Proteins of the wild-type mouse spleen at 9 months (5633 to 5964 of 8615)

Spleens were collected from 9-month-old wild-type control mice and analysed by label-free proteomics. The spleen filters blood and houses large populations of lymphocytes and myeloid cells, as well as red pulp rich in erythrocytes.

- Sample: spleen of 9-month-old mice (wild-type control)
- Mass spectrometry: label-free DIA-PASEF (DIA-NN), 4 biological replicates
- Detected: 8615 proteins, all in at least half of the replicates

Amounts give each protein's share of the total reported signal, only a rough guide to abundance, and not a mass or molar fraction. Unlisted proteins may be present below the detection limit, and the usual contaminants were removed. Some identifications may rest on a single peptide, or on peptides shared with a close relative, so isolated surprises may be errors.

Rank	Symbol	Protein id	Share (ppm)	Detected in
5633	Arhgap12	Q8C0D4	11	4/4
5634	Pars2	Q8CFI5	11	4/4
5635	Spin1	Q61142	11	4/4
5636	Cox7a2l	Q61387	11	4/4
5637	Nab2	Q61127	11	4/4
5638	Poglut2	Q9JHP7	11	4/4
5639	Qpctl	Q8BH73	11	4/4
5640	Gse1	Q3U3C9	11	4/4
5641	Efhd1	Q9D4J1	11	4/4
5642	Surf2	P09926	11	4/4
5643	Pard3	Q99NH2	11	4/4
5644	Bcl2l11	O54918	11	4/4
5645	Msmo1	Q9CRA4	11	4/4
5646	Coq7	P97478	11	4/4
5647	Jph2	Q9ET78	11	4/4
5648	Tmcc1	Q69ZZ6	11	4/4
5649	Hps1	O08983	11	4/4
5650	Hmgn2	P09602	11	4/4
5651	Znrf2	Q71FD5	11	4/4
5652	Nol7	Q9D7Z3	11	4/4
5653	Rap2b	P61226	11	4/4
5654	Commd6	Q3V4B5	11	4/4
5655	Camsap1	A2AHC3	11	4/4
5656	Chchd1	Q9CQA6	11	4/4
5657	Otud5	Q3U2S4	11	4/4
5658	Ppp2cb	P62715	11	4/4
5659	Nosip	Q9D6T0	11	4/4
5660	Spryd7	Q3TFQ1	11	4/4
5661	Ccna2	P51943	11	4/4
5662	Dda1	Q9D9Z5	11	4/4
5663	Foxp1	P58462	11	4/4
5664	Phf23	Q8BSN5	11	4/4
5665	Wdsub1	Q9D0I6	11	4/4
5666	Arid4b	A2CG63	11	4/4
5667	Gprin3	Q8BWS5	11	4/4
5668	Isg20l2	Q3U1G5	11	4/4
5669	Pnpla6	Q3TRM4	11	4/4
5670	Zhx2	Q8C0C0	11	4/4
5671	Ap4m1	Q9JKC7	11	4/4
5672	Antxr2	Q6DFX2	11	4/4
5673	Ccdc134	Q8C7V8	11	4/4
5674	Rcl1	Q9JJT0	11	4/4
5675	Retreg3	Q9CQV4	11	4/4
5676	Tab1	Q8CF89	11	4/4
5677	Ammecr1	Q9JHT5	11	4/4
5678	Cd300ld3	Q6SJQ5	11	4/4
5679	Cdc26	Q99JP4	11	4/4
5680	Crtap	Q9CYD3	11	4/4
5681	C2cd2l	Q80X80	11	4/4
5682	Tstd3	Q9D0B5	11	4/4
5683	Utp11	Q9CZJ1	11	4/4
5684	Senp3	Q9EP97	11	4/4
5685	Capn7	Q9R1S8	10	4/4
5686	Baz2a	Q91YE5	10	4/4
5687	Dph1	Q5NCQ5	10	4/4
5688	Fibp	Q9JI19	10	4/4
5689	Cpeb2	Q812E0	10	4/4
5690	Mkln1	O89050	10	4/4
5691	Nectin1	Q9JKF6	10	4/4
5692	Yipf4	Q8C407	10	4/4
5693	Ttc5	Q99LG4	10	4/4
5694	Retnlg	Q8K426	10	4/4
5695	Rmnd5a	Q80YQ8	10	4/4
5696	Pxk	Q8BX57	10	4/4
5697	Noc3l	Q8VI84	10	4/4
5698	Pola2	P33611	10	4/4
5699	Pstpip2	Q99M15	10	4/4
5700	Stk38l	Q7TSE6	10	4/4
5701	Zfp36l1	P23950	10	4/4
5702	Golga7	Q91W53	10	4/4
5703	Hdac3	O88895	10	4/4
5704	Mnat1	P51949	10	4/4
5705	Sox6	P40645	10	4/4
5706	Trappc2	Q9CQP2	10	4/4
5707	Rprd1a	Q8VDS4	10	4/4
5708	Fastkd2	Q922E6	10	4/4
5709	Itprip	Q3TNL8	10	4/4
5710	Ddx50	Q99MJ9	10	4/4
5711	Cfd	P03953	10	4/4
5712	Mrps6	P58064	10	4/4
5713	Galnt3	P70419	10	4/4
5714	Rbks	Q8R1Q9	10	4/4
5715	Slc16a3	P57787	10	4/4
5716	Mrpl20	Q9CQL4	10	4/4
5717	Gins3	Q9CY94	10	4/4
5718	Mtg1	Q8R2R6	10	4/4
5719	Kmt2a	P55200	10	4/4
5720	Jmjd6	Q9ERI5	10	4/4
5721	C4bpa	P08607	10	4/4
5722	Carmil1	Q6EDY6	10	4/4
5723	Dnase1l3	O55070	10	4/4
5724	Ighv1-81	A0A075B5Y4	10	4/4
5725	Ppil3	Q9D6L8	10	4/4
5726	Atg9a	Q68FE2	10	4/4
5727	Sh2d1a	O88890	10	4/4
5728	Cdk2ap1/Cdk2ap2	O35207	10	4/4
5729	Relb	Q04863	10	4/4
5730	Pigq	Q9QYT7	10	4/4
5731	Q8C708	Q8C708	10	4/4
5732	Plscr3	Q9JIZ9	10	4/4
5733	Dcun1d5	Q9CXV9	10	4/4
5734	Arhgef11	E9Q0A3	10	4/4
5735	Erg28	Q9ERY9	10	4/4
5736	Pwwp3a	Q6DID5	10	4/4
5737	Tk2	Q9R088	10	4/4
5738	Mtatp6	P00848	10	4/4
5739	Igfbp4	P47879	10	4/4
5740	Abca9	Q8K449	10	4/4
5741	Ap5z1	Q3U829	10	4/4
5742	Fignl1	Q8BPY9	10	4/4
5743	Bach2	P97303	10	4/4
5744	Klhdc4	Q921I2	10	4/4
5745	Trappc10	Q3TLI0	10	4/4
5746	Slc35b4	Q8CIA5	10	3/4
5747	Lsr	Q99KG5	10	3/4
5748	Gvin-ps5	Q9D303	10	4/4
5749	Tram2	Q924Z5	10	4/4
5750	Nol3	Q9D1X0	10	4/4
5751	Cd3d	P04235	10	4/4
5752	Mrps15	Q9DC71	10	4/4
5753	Senp1	P59110	10	4/4
5754	Pip4p1	Q3TWL2	10	4/4
5755	Mindy3	Q9CV28	10	4/4
5756	Abcd2	Q61285	10	2/4
5757	Myl6b	Q8CI43	10	4/4
5758	Ces2c	Q91WG0	10	4/4
5759	Med1	Q925J9	10	4/4
5760	Fanci	Q8K368	10	4/4
5761	Sirt1	Q923E4	10	4/4
5762	Trim3	Q9R1R2	10	4/4
5763	Cox20	Q9D7J4	10	4/4
5764	Tab2	Q99K90	10	4/4
5765	Mast3	Q3U214	10	4/4
5766	Osbpl2	Q8BX94	10	4/4
5767	Ptpn22	P29352	10	4/4
5768	Bola3	Q8CEI1	10	4/4
5769	Serinc1	Q9QZI8	10	4/4
5770	Agpat4	Q8K4X7	10	4/4
5771	Acsl3	Q9CZW4	10	4/4
5772	Abcb8	Q9CXJ4	10	3/4
5773	Paxx	Q8K0Y7	10	4/4
5774	Sh2d3c	Q9QZS8	10	4/4
5775	Whr1	Q9JHN8	10	4/4
5776	Dctn6	Q9WUB4	10	4/4
5777	Ap5s1	A2ANC6	10	2/4
5778	Ppp6r2	Q8R3Q2	10	4/4
5779	Srms	Q62270	10	4/4
5780	1600014C10Rik	A0A0U1RNT4	10	4/4
5781	Txnip	Q8BG60	9.9	4/4
5782	Bcl2l1	Q64373	9.9	4/4
5783	Pdxp	P60487	9.9	4/4
5784	Dnaaf5	B9EJR8	9.9	4/4
5785	Rrad	O88667	9.9	4/4
5786	Igkv6-13	A0A075B5N7	9.9	4/4
5787	Trmt1l	A2RSY6	9.9	4/4
5788	Ythdf1	P59326	9.9	4/4
5789	Pitpnm2	Q6ZPQ6	9.9	4/4
5790	Clec12a	Q504P2	9.9	4/4
5791	Mlxipl	Q99MZ3	9.9	2/4
5792	Cd99l2	Q8BIF0	9.9	4/4
5793	Parl	Q5XJY4	9.9	4/4
5794	Churc1	Q6DG52	9.9	4/4
5795	Fnbp1l	Q8K012	9.9	4/4
5796	Ncald	Q91X97	9.9	4/4
5797	Igkv14-100	A0A0G2JG36	9.9	4/4
5798	Carmil2	Q3V3V9	9.9	4/4
5799	Bad	Q61337	9.9	4/4
5800	Itfg1	Q99KW9	9.9	4/4
5801	Bche	Q03311	9.9	4/4
5802	Cdc42ep4	Q9JM96	9.9	4/4
5803	Eya3	P97480	9.9	4/4
5804	Tbc1d24	Q3UUG6	9.8	4/4
5805	Pla2g6	P97819	9.8	3/4
5806	Ppp1r14c	Q8R4S0	9.8	3/4
5807	Ranbp9	P69566	9.8	4/4
5808	Txlng	Q8BHN1	9.8	4/4
5809	Xiap	Q60989	9.8	4/4
5810	Psen1	P49769	9.8	4/4
5811	Alg3	Q8K2A8	9.8	4/4
5812	Commd1	Q8K4M5	9.8	4/4
5813	Slc6a6	O35316	9.8	4/4
5814	Sit1	Q8C503	9.8	4/4
5815	Smc5	Q8CG46	9.8	4/4
5816	Gpatch1	Q9DBM1	9.8	4/4
5817	Atf2	P16951	9.8	4/4
5818	Pheta2	Q14B98	9.8	4/4
5819	Gnb4	P29387	9.8	4/4
5820	Pik3cb	Q8BTI9	9.7	4/4
5821	Ube2s	Q921J4	9.7	4/4
5822	Timm10b	Q9WV96	9.7	4/4
5823	Smarcad1	Q04692	9.7	4/4
5824	Gpr183	Q3U6B2	9.7	3/4
5825	Ppp1r14a	Q91VC7	9.7	4/4
5826	Naa30	Q8CES0	9.7	4/4
5827	C2cd5	Q7TPS5	9.7	4/4
5828	Polr1e	Q8K202	9.7	4/4
5829	Tatdn3	D3YXH9	9.7	4/4
5830	Coq8b	Q566J8	9.6	4/4
5831	Mtnd4	P03911	9.6	4/4
5832	Rps6kc1	Q8BLK9	9.6	4/4
5833	Oma1	Q9D8H7	9.6	4/4
5834	Eif2ak1	Q9Z2R9	9.6	4/4
5835	Mocs3	A2BDX3	9.6	4/4
5836	H2-M3	Q31093	9.6	4/4
5837	Thnsl1	Q8BH55	9.6	4/4
5838	Bag4	Q8CI61	9.6	4/4
5839	Ptar1	A0A494B9V8	9.6	4/4
5840	Frmd4b	Q920B0	9.6	4/4
5841	Mcm3ap	Q9WUU9	9.6	4/4
5842	Yju2	Q9D6J3	9.6	4/4
5843	Ccdc97	Q9DBT3	9.6	4/4
5844	Ets1	P27577	9.6	4/4
5845	Prmt3	Q922H1	9.6	4/4
5846	Cnot6l	Q8VEG6	9.6	4/4
5847	Dhx34	Q9DBV3	9.6	4/4
5848	Dph7	Q9CYU6	9.6	4/4
5849	Slc2a2	P14246	9.6	4/4
5850	Cdca3	Q99M54	9.6	3/4
5851	Mphosph8	Q3TYA6	9.6	4/4
5852	Timmdc1	Q8BUY5	9.5	4/4
5853	Cyb561a3	Q6P1H1	9.5	4/4
5854	Usp3	Q91W36	9.5	4/4
5855	Lhpp	Q9D7I5	9.5	4/4
5856	Palmd	Q9JHU2	9.5	4/4
5857	Tsen34	Q8BMZ5	9.5	4/4
5858	Exosc8	Q9D753	9.5	4/4
5859	Cd320	A0A068BES0	9.5	3/4
5860	Rab3d	P35276	9.5	4/4
5861	Pcdh7	A2RS43	9.5	4/4
5862	F8a1	Q00558	9.5	4/4
5863	Jmjd1c	Q69ZK6	9.5	4/4
5864	Elp4	Q9ER73	9.5	4/4
5865	Trak1	Q6PD31	9.5	4/4
5866	Ppp1r14b	Q62084	9.5	4/4
5867	C1qc	Q02105	9.5	4/4
5868	Tada1	Q99LM9	9.5	4/4
5869	Ovca2	Q9D7E3	9.5	4/4
5870	Gla	P51569	9.5	4/4
5871	Ksr1	Q61097	9.5	4/4
5872	Ndel1	Q9ERR1	9.5	4/4
5873	Tcf20	Q9EPQ8	9.5	4/4
5874	Anln	Q8K298	9.5	4/4
5875	Fkbp9	Q9Z247	9.5	4/4
5876	Themis	Q8BGW0	9.4	4/4
5877	Pou2af1	Q64693	9.4	4/4
5878	Ints14	Q8R3P6	9.4	4/4
5879	Clcn3	P51791	9.4	4/4
5880	Gtpbp2	Q3UJK4	9.4	4/4
5881	Dtnbp1	Q91WZ8	9.4	4/4
5882	Mif4gd	Q3UBZ5	9.4	4/4
5883	Ptpmt1	Q66GT5	9.4	4/4
5884	Zfand1	Q8BFR6	9.4	4/4
5885	Nacc1	Q7TSZ8	9.4	4/4
5886	Dnaaf10	Q8BGF3	9.4	4/4
5887	Map3k7	Q62073	9.4	4/4
5888	Runx1	Q03347	9.4	4/4
5889	Klhl17	Q6TDP3	9.4	3/4
5890	Tspan14	Q8QZY6	9.4	4/4
5891	Crtc3	Q91X84	9.4	4/4
5892	Raf1	Q99N57	9.4	4/4
5893	Oasl1	Q8VI94	9.3	4/4
5894	Iigp1c	Q3UED7	9.3	3/4
5895	Ddx49	Q4FZF3	9.3	4/4
5896	Mrps17	Q9CQE3	9.3	4/4
5897	Pagr1a	Q99L02	9.3	4/4
5898	Gas2	P11862	9.3	3/4
5899	Llgl2	Q3TJ91	9.3	4/4
5900	Mtmr14	Q8VEL2	9.3	4/4
5901	C2	P21180	9.3	4/4
5902	Txndc15	Q6P6J9	9.3	4/4
5903	Rcc1l	Q9CYF5	9.3	4/4
5904	Parp10	Q8CIE4	9.3	4/4
5905	Tal1	P22091	9.3	4/4
5906	Eif4e2	Q8BMB3	9.3	4/4
5907	Stx18	Q8VDS8	9.3	4/4
5908	Pak1	O88643	9.3	4/4
5909	Mettl1	Q9Z120	9.3	4/4
5910	Dicer1	Q8R418	9.3	4/4
5911	Cks1b	P61025	9.3	4/4
5912	Kiaa0319l	Q8K135	9.3	4/4
5913	Cyp39a1	Q9JKJ9	9.3	4/4
5914	Zc3h12a	Q5D1E7	9.3	4/4
5915	Mtfp1	Q9CRB8	9.3	3/4
5916	Kdelr2	Q9CQM2	9.3	4/4
5917	Cyp7b1	Q60991	9.3	4/4
5918	Ifnar2	O35664	9.2	4/4
5919	Prkd3	Q8K1Y2	9.2	4/4
5920	Samd1	D3YXK1	9.2	4/4
5921	Sde2	Q8K1J5	9.2	4/4
5922	Emc10	Q3TAS6	9.2	4/4
5923	Alg14	Q9D081	9.2	4/4
5924	Dvl2	Q60838	9.2	4/4
5925	Rbm12b2	Q66JV4	9.2	4/4
5926	Pacc1	Q9D771	9.2	4/4
5927	Derl2	Q8BNI4	9.2	4/4
5928	Fam98a	Q3TJZ6	9.2	4/4
5929	Slc25a45	Q8CFJ7	9.2	4/4
5930	Cfap418	Q3UJP5	9.2	4/4
5931	Tbce	Q8CIV8	9.2	4/4
5932	Faim	Q9WUD8	9.2	4/4
5933	Pcid2	Q8BFV2	9.2	4/4
5934	Gm56451	A0A338P6I9	9.2	4/4
5935	Ptdss1	Q99LH2	9.2	4/4
5936	Sh3pxd2b	A2AAY5	9.2	4/4
5937	Trappc2l	Q9JME7	9.2	4/4
5938	Ccdc91	Q9D8L5	9.2	4/4
5939	Ly6g6f	A0A1L6ZA38	9.1	4/4
5940	Mrpl34	Q99N91	9.1	4/4
5941	Mrps26	Q80ZS3	9.1	4/4
5942	Stx17	Q9D0I4	9.1	4/4
5943	Rbl2	Q64700	9.1	4/4
5944	Nsun4	Q9CZ57	9.1	4/4
5945	Casp2	P29594	9.1	4/4
5946	Riox1	Q9JJF3	9.1	4/4
5947	Crybg1	A0A0G2JG52	9.1	4/4
5948	Tefm	Q5SSK3	9.1	3/4
5949	Il2rg	P34902	9.1	4/4
5950	Ndst1	Q3UHN9	9.1	4/4
5951	Arl5a	Q80ZU0	9.1	4/4
5952	Rnpepl1	G5E872	9.1	4/4
5953	Ddx10	Q80Y44	9	4/4
5954	Appl2	Q8K3G9	9	4/4
5955	Wdfy2	Q8BUB4	9	4/4
5956	Alkbh7	Q9D6Z0	9	4/4
5957	Rfx1	P48377	9	4/4
5958	Tp53bp2	Q8CG79	9	4/4
5959	Bckdk	O55028	9	4/4
5960	Chtf18	Q8BIW9	9	4/4
5961	Cd4	P06332	9	4/4
5962	Hira	Q61666	9	4/4
5963	Hsd3b7	Q9EQC1	9	4/4
5964	Incenp	Q9WU62	9	4/4